**FMO4 Dimethylaniline monooxygenase [N-oxide-forming] 4 in Homo sapiens [P31512]**

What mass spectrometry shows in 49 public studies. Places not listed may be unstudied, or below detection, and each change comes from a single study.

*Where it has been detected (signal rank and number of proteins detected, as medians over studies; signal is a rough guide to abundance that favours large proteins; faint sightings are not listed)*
primary hepatocytes; #940 of 5400 (2 studies, 190 to 1700)
kidney tubules; #1400 of 5000 (1 study)
metastatic pancreatic ductal adenocarcinoma tumor; #1800 of 7000 (1 study)
hepatocytes; #1400 of 3500 (7 studies, 1000 to 1700)
liver; #1700 of 4800 (17 studies, middle half 590 to 2100)
kidney; #1700 of 4200 (4 studies, 1100 to 2800)
hepatocyte spheroids; #1600 of 3700 (1 study)
kidney cortex; #2200 of 6200 (1 study)
liver spheroids; #2400 of 5900 (1 study)
kidney tubulointerstitium; #2700 of 6800 (1 study)
AML cells; #2900 of 6000 (1 study)
jejunal enterocytes; #3000 of 6200 (1 study)
anterior lens capsule; #3000 of 5500 (1 study)
bile duct; #2900 of 4600 (1 study)
Merkel cell carcinoma xenograft tumor (Homo sapiens with Mus musculus); #5800 of 11000 (1 study)
CD4+ T cells; #5100 of 7700 (1 study)

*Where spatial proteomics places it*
mitochondrion (UniProt gives microsome membrane and endoplasmic reticulum); NCI-H1975 cells, NCI-H2009 cells

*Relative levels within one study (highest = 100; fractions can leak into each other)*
HCC1569 cells 100, HCC70 cells 40, MCF7 cells 33, HCC1937 cells 30, down to HCC1954 cells 19
hepatocytes 100, Kupffer cells 6
Kasumi-9 cells 100, LC4-1 cells 96, MN-60 cells 89, TMD5 cells 84, down to MHH-CALL-4 cells 14

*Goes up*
3D spheroids of primary human hepatocytes | serum-free substitute vs fetal bovine serum at seeding, 3 weeks culture | 1.5× (n=4)
induced hepatocytes differentiated from human iPSCs in culture vs human induced pluripotent stem cells | induced hepatocytes vs iPSCs, both control | quantified only in iHep control (n=5)
H9 human embryonic stem cells differentiating into induced neurons by NGN2 induction | day 1 vs day 0 of neuronal differentiation | 2.4× (n=2)
H9 human embryonic stem cells differentiating into induced neurons by NGN2 induction | day 2 vs day 0 of neuronal differentiation | 2.1× (n=2)
H9 human embryonic stem cells differentiating into induced neurons by NGN2 induction | day 4 vs day 0 of neuronal differentiation | 4.5× (n=2)
H9 human embryonic stem cells differentiating into induced neurons by NGN2 induction | day 6 vs day 0 of neuronal differentiation | 3.6× (n=2); this study has 2 more such comparisons
human Ff-I01 iPSCs differentiated into hepatocyte-like cells in 2D culture | day 11 of differentiation vs day 0 iPSCs | 3.6× (n=3)
human Ff-I01 iPSCs differentiated into hepatocyte-like cells in 2D culture | day 13 of differentiation vs day 0 iPSCs | 14× (n=3)
human Ff-I01 iPSCs differentiated into hepatocyte-like cells in 2D culture | day 17 of differentiation vs day 0 iPSCs | 23× (n=2)
human Ff-I01 iPSCs differentiated into hepatocyte-like cells in 2D culture | day 21 of differentiation vs day 0 iPSCs | 10× (n=3)
human jejunal enteroids derived from adult stem cells | apical-out suspension culture vs Matrigel culture, both in differentiation medium for 6 days | 6× (n=4)
fresh-frozen tumour tissue from patients with liver or bile duct cancers | hepatocellular carcinoma vs intrahepatic cholangiocarcinoma on normal liver | 8.7× (n=6)
human LNCaP cells | compound T (48 h) vs DMSO | 1.9× (n=3)
human OCI-Ly18 diffuse large B cell lymphoma cells | DOT1L inhibitor plus EZH2 inhibitor vs DMSO | 1.6× (n=4)
human SU-DHL-6 diffuse large B cell lymphoma cells | DOT1L inhibitor plus EZH2 inhibitor vs DMSO | 1.7× (n=4)

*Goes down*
liver tissue of hepatocellular carcinoma patients | hepatocellular carcinoma tumor vs matched adjacent non-tumor tissue | 3.1× (n=8)
formalin-fixed paraffin-embedded liver tissue from patients with hepatocellular carcinoma | lymphocyte-rich hepatocellular carcinoma vs adjacent normal tissue | 1.8× (n=13)
early-stage non-small cell lung cancer tumours | large cell neuroendocrine carcinoma vs adenocarcinoma | 1.3× (n=10)
in vitro differentiated human SGBS adipocytes | 10 µM TCBPA vs DMSO (8 days) | 1.6× (n=4)

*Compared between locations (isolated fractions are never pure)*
Homo sapiens | hepatic stellate cells vs hepatocytes | quantified only in Hepatocytes (n=3)
Homo sapiens | liver sinusoidal endothelial cells vs hepatocytes | quantified only in Hepatocytes (n=3)